**Caenorhabditis elegans tag-280 – Transmembrane protein**

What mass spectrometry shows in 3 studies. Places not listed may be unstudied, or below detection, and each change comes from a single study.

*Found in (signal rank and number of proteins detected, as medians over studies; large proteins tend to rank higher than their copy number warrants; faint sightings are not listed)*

• young adult	rank 3800 of 5400 (1 study)

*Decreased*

• whole L1 larvae of Caenorhabditis elegans lin-52(n771) mutants | UV-B (60 mJ/cm2, 6 h) vs mock treatment | 1.6x (n=5)
• whole adult C. elegans worms | day 5 vs day 1 of adulthood, wild type | 5.9x (n=4)